Paraneoplastic antigen Ma1 (PNMA1), Homo sapiens

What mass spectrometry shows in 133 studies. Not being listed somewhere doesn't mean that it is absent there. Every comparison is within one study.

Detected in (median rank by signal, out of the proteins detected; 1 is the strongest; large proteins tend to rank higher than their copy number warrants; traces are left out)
prostate cancer cells: rank 1100 of 2000 (1 study)
RH36 cells: rank 1600 of 4300 (1 study)
MO3.13 cells: rank 1300 of 2600 (2 studies, 520 to 2200)
testis: rank 2200 of 5700 (1 study)
RD cells: rank 2700 of 7700 (2 studies, 1500 to 3900)
platelets: rank 1700 of 3100 (1 study)
stem cell-derived islets: rank 2200 of 4700 (1 study)
dentate gyrus: rank 2300 of 4900 (1 study)
EA.hy926 cells: rank 3300 of 7900 (2 studies, 2500 to 4100)
iPSC-derived midbrain progenitor cells: rank 3300 of 6700 (1 study)
iPSC-derived neuronal cells: rank 3600 of 7600 (1 study)
HEK293T cells: rank 3800 of 8100 (6 studies, 3500 to 6600)
iPSC-derived astrocytes (Homo sapiens with JC polyomavirus): rank 3700 of 7600 (1 study)
neural stem cells: rank 3900 of 8400 (2 studies, 3400 to 4400)
PC-3 cells: rank 3700 of 7200 (4 studies, 2400 to 5400)
TT cells: rank 3900 of 8100 (1 study)
U2OS cells: rank 3800 of 7600 (3 studies, 3600 to 6100)
germinal vesicle oocytes: rank 3600 of 6000 (1 study)
MCF7 and T47D cells: rank 4000 of 7400 (1 study)
cortical organoids: rank 3300 of 4900 (1 study)
iPSC-derived midbrain dopaminergic neurons: rank 3900 of 6800 (2 studies, 3500 to 4300)
neural progenitor cells: rank 4100 of 7500 (2 studies, 3500 to 4700)
SW480 cells: rank 4500 of 8800 (2 studies, 3300 to 5600)
iPSC-derived neural cells: rank 4300 of 8300 (1 study)
cancer cell lines: rank 4000 of 6900 (2 studies, 3600 to 4400)
cerebral organoids: rank 4300 of 7800 (1 study)
anterior lens capsule: rank 3600 of 5500 (1 study)
BE(2)-C cells: rank 4300 of 7400 (1 study)
hTERT RPE-1 cells: rank 4400 of 7800 (2 studies, 4000 to 4800)
NB1 cells: rank 4600 of 8300 (2 studies, 4100 to 5100)
temporal cortex: rank 3700 of 5300 (1 study)
cerebral cortex: rank 3800 of 5500 (1 study)
NCI-H2030 cells: rank 4500 of 7900 (1 study)
MDA-MB-231 cells: rank 4500 of 7700 (1 study)
NCI-H1975 cells: rank 4600 of 7900 (1 study)
A549 cells: rank 4800 of 8700 (2 studies, 4600 to 5000)
cancer-associated fibroblasts: rank 4100 of 6400 (1 study)
DAOY cells: rank 4400 of 7000 (1 study)
AGS cells: rank 4200 of 6500 (2 studies, 3500 to 5000)
iPSC-derived dopaminergic neurons: rank 5000 of 8800 (1 study)
OV231 cells: rank 4500 of 7200 (1 study)
MCF-7 cells: rank 4700 of 7800 (5 studies, 4000 to 5100)
HAP1 cells: rank 4800 of 8100 (4 studies, 3600 to 6300)
2-cell embryo: rank 4200 of 6100 (1 study)
GSC456 glioblastoma stem cells: rank 4600 of 7000 (1 study)
prefrontal cortex: rank 5100 of 8500 (1 study)
dermal fibroblasts: rank 4700 of 7100 (2 studies, 4000 to 5300)
iPSC-derived neurons: rank 4500 of 6600 (1 study)
induced pluripotent stem cells: rank 5100 of 8100 (5 studies, 2900 to 5800)
Flp-In 293 cells: rank 5100 of 7700 (1 study)
HEK293 cells: rank 5500 of 8900 (5 studies, 5100 to 7000)
SH-SY5Y cells: rank 5100 of 7500 (5 studies, 3700 to 5700)
ARPE-19 cells: rank 5400 of 8300 (1 study)
kidney endothelial cells: rank 5500 of 8500 (1 study)
U-87 MG cells: rank 5300 of 7900 (2 studies, 4700 to 5900)
1321N1 cells: rank 6300 of 11000 (1 study)
Flp-In T-REx 293 cells: rank 5500 of 8300 (1 study)
lung endothelial cells: rank 5600 of 8500 (1 study)
brain endothelial cells: rank 5700 of 8500 (1 study)
COR-L24 cells: rank 5700 of 8500 (1 study)
aortic endothelial cells: rank 5800 of 8600 (1 study)
embryoid bodies: rank 6100 of 9500 (1 study)
lymphoma cell lines: rank 6200 of 9100 (1 study)
Huh7 cells: rank 6700 of 10000 (2 studies, 6600 to 6800)
D283 Med cells: rank 6500 of 9600 (1 study)
iPSC-derived cardiomyocytes: rank 7100 of 11000 (1 study)
SK-MEL-28 cells: rank 7000 of 11000 (1 study)
HCT116 cells: rank 7100 of 11000 (1 study)

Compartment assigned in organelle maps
cytosol (UniProt gives nucleus and nucleolus): U2OS cells, NCI-H1568 cells, NCI-H1975 cells
cytosol, including cytoskeleton (UniProt gives nucleus and nucleolus): HCC827 cells, NCI-H322 cells
nucleus: HEK293 cells, iNeurons

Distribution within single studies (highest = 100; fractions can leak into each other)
bone cancer cell lines 100, central nervous system cancer cell lines 92, soft tissue cancer cell lines 90, thyroid cancer cells 66, down to haematopoietic and lymphoid cancer cell lines 21
LCC2 cells 100, MCF7 cells 57, BT-549 cells 42, HCC1954 cells 30, down to SK-BR-3 cells 15
MDA-MB-157 cells 100, MCF7 cells 73, HCC1143 cells 51, T47D cells 47, down to HCC1419 cells 22
BT-549 cells 100, MDA-MB-231 cells 85, HCC1937 cells 74, HCC2157 cells 55, down to MDA-MB-468 cells 46
NALM-16 cells 100, PEER cells 88, CCRF-HSB-2 cells 55, ALL-SIL cells 53, down to COG-LL-319h cells 10
TT cells 100, COR-L24 cells 40, KYSE-270 cells 10
HEK293T cells 100, SK-N-AS cells 45, CAL-33 cells 29, Jurkat cells 13
SNU-387 cells 100, HLE cells 82, HLF cells 80, SNU-182 cells 71, down to Huh7 cells 3
MCF7 cells 100, NCI-H1975 cells 72, NCI-H2030 cells 71, BLM cells 28, down to K562 cells 12
SNU-387 cells 100, HLE cells 83, HLF cells 80, SNU-182 cells 72, down to Huh7 cells 3

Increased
osteogenic induction for 14 days vs growth medium (day 0), mock control cells — human ASC/TERT1 adipose-derived mesenchymal stem cells carrying an empty vector — quantified only in mock day 14 (n=3)
TGFB1 (10 ng/mL, 48 h) vs untreated — human HCCLM3 hepatocellular carcinoma cells — 1.6x (n=3)
MLN4924 (2 µM, 6 h) vs DMSO — human HEK293T cells — 2.9x (n=3)
MLN4924 (2 µM, 24 h) vs DMSO — human HEK293T cells — 2.7x (n=3)
chronic heat stress 39 °C for 1 day vs 37 °C, wild type — human HEK293T cells — 3.6x (n=3)
chronic heat stress 39 °C for 4 days vs 37 °C, wild type — human HEK293T cells — 1.9x (n=3)
MG132 (from 2 h after infection) vs no MG132, in vaccinia virus infection at 12 h — human HFFF-TERT fibroblasts — 2.7x (n=3)
Torin2 (24 h) vs DMSO — human HMC3 microglial cells — 2.1x (n=3)
elesclomol with CuCl2 vs vehicle (DMSO) — human HT-1080 fibrosarcoma cells — 2.3x (n=3)
8 uM Bortezomib (4 h) vs untreated, proliferative cells — human IMR90 lung fibroblasts — 1.7x (n=4)
8 uM Bortezomib (4 h) vs untreated, senescent cells — human IMR90 lung fibroblasts — 1.7x (n=4)
Ngn2-induced neurons (18 days) vs hiPSCs — human hiPSC-derived Ngn2-induced neurons vs human hiPSCs — 3.3x (n=2)
day 7 of neuronal induction vs undifferentiated iPSCs — human iPSC-derived cells carrying doxycycline-inducible NGN2, cultured feeder-free — 2.4x (n=3)
day 14 of neuronal induction vs undifferentiated iPSCs — human iPSC-derived cells carrying doxycycline-inducible NGN2, cultured feeder-free — 2.9x (n=3)
day 60 vs day 5 of maturation, wild type — human iPSC-derived cardiomyocytes — 48x (n=3)
day 60 vs day 5 of maturation, cTnC D65A mutant — human iPSC-derived cardiomyocytes — 9.1x (n=3)
day 5 vs day 3 of doxycycline-induced NGN3 differentiation — human NGN3-inducible iPSC-derived neurons (NGN3m line) differentiated in culture — quantified only in Day 5 (n=3)
100 nM CG-428 (2 h) vs DMSO — human KM-12 colorectal cancer cells — 1.5x (n=3)
large cell neuroendocrine carcinoma vs adenocarcinoma — early-stage non-small cell lung cancer tumours — 1.6x (n=10)
TGFb vs serum-free medium alone — human LX2 hepatic stellate cells — 1.8x (n=3)
FGF2 (24 h) vs control — human MCF-7 breast cancer cells — 2.7x (n=3)
FGF4 (24 h) vs control — human MCF-7 breast cancer cells — 2x (n=3)
PMA (96 h) vs untreated — human MO3.13 oligodendroglial cell line — 1.6x (n=3)
IGF1 supplementation vs none, day 9 of differentiation — primary human myotubes differentiated in culture from skeletal muscle myoblasts in serum-free medium — 5.4x (n=4)
day 18 vs day 0 of neuronal induction, 3D culture — human ReNcell neural stem cells differentiated into neurons — 1.4x (n=2)
differentiated vs undifferentiated, wild type — human SH-SY5Y neuroblastoma cells — 2.1x (n=3)
500 nM decitabine vs untreated — human SKOV3-IP1 ovarian cancer cells — 1.9x (n=3)
laminar shear stress vs static — human umbilical vein endothelial cells (HUVEC) cultured under flow or static conditions — 1.7x (n=4)
TBXT-inhibiting DARPin D4 vs control DARPin E3_5, both with non-targeting sgRNA — human UM-Chor1 chordoma cells expressing Cas9 — 2.5x (n=3)

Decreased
triple-negative breast tumor vs matched adjacent non-tumor tissue — surgically resected breast tissue from patients with triple-negative breast cancer — 4.4x (n=9)
GC7 vs untreated — human DU145 prostate cancer cells — 3.4x (n=3)
embryoid body differentiation vs undifferentiated stem cells — embryoid bodies differentiated from human HS980 embryonic stem cells vs human HS980 embryonic stem cells — 1.6x (n=3)
Sendai virus (8 h) vs uninfected — human fibroblast cells — 1.3x (n=2)
cerebral amyloid angiopathy vs non-demented controls (Braak 0-3) — frontal cortex tissue homogenates from human donors — 2.3x (n=5)
gefitinib-resistant HCC827/GR vs parental HCC827 — human HCC827 lung adenocarcinoma cells — quantified only in HCC827 parental (n=3)
COX6B1 knockout vs wild type — human HEK293 cells — quantified only in Wild type (n=3)
narciclasine (24 h) vs DMSO — human HMC3 microglial cells — 2x (n=3)
Inflachromene (5 days) vs untreated — proliferative early-passage human IMR90 lung fibroblasts — 1.8x (n=3)
day 4 of differentiation vs day 0 iPSCs — human Ff-I01 iPSCs differentiated into hepatocyte-like cells in 2D culture — 1.6x (n=2)
day 13 of differentiation vs day 0 iPSCs — human Ff-I01 iPSCs differentiated into hepatocyte-like cells in 2D culture — 1.5x (n=3)
day 21 of differentiation vs day 0 iPSCs — human Ff-I01 iPSCs differentiated into hepatocyte-like cells in 2D culture — 1.7x (n=3)
differentiation day 1 (24 h) vs proliferating myoblasts (day -1) — immortalized human KM155C25 skeletal muscle satellite cells — 1.5x (n=3)
A-83-01 vs no inhibitor, both with TGFb — human LX2 hepatic stellate cells — 1.7x (n=3)
STARD7 shRNA knockdown vs control shRNA — human MCF7 breast cancer cells — 1.6x (n=3)
tamoxifen-resistant (TAMR) vs parental, both serum-starved and unstimulated — human MCF7 breast cancer cells — 4.6x (n=3)
palbociclib (7 days) vs DMSO, in serum-containing medium — human MDA-MB-231 breast cancer cells — 1.4x (n=2)
WEHI-092 (10 µM, 24 h) vs DMSO — human MDA-MB-231 breast cancer cells — 1.7x (n=5)
WEHI-092 (6 h) vs DMSO — human MDA-MB-231 breast cancer cells — 1.9x (n=5)
WEHI-092 (24 h) vs DMSO — human MDA-MB-231 breast cancer cells — 1.7x (n=5)
compound T (48 h) vs DMSO — human NCI-H660 cells — 2.9x (n=3)
PRLX-93936 (500 nM, 6 h) vs DMSO — human PANC-1 pancreatic cancer cells — 2.2x (n=2)
PRLX-93936 (500 nM, 10 h) vs DMSO — human PANC-1 pancreatic cancer cells — 1.7x (n=3)
500 nM brequinar (24 h) vs DMSO — human PaTu-8988T pancreatic cancer cells — 1.3x (n=3)
5 uM brequinar (24 h) vs DMSO — human PaTu-8988T pancreatic cancer cells — 1.6x (n=3)
compound T (48 h) vs DMSO — human PC3 cells — 6.4x (n=3)
retinoic acid in 10% FBS for 6 days vs undifferentiated — human SH-SY5Y neuroblastoma cells — 2.2x (n=3)

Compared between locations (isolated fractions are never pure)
primary adipocytes vs stromal vascular fraction — Homo sapiens — quantified only in Primary adipocytes (n=7)
HLE cells vs PH5CH hepatocytes — Homo sapiens — 4.4x higher (n=3)